## Histone H2A (JEQ12_010667), Ovis aries

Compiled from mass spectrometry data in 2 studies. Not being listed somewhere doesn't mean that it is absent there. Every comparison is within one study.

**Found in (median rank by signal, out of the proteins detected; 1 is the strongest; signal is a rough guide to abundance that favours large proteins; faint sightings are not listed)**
lymphatic muscle cells | no. 220 of 770 (1 study)

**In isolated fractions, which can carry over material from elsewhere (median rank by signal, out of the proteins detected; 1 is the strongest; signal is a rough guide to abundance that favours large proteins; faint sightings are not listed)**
amniotic epithelial cells, microvesicle-depleted culture medium | no. 470 of 2100 (1 study)
amniotic epithelial cells, culture medium | no. 710 of 2400 (1 study)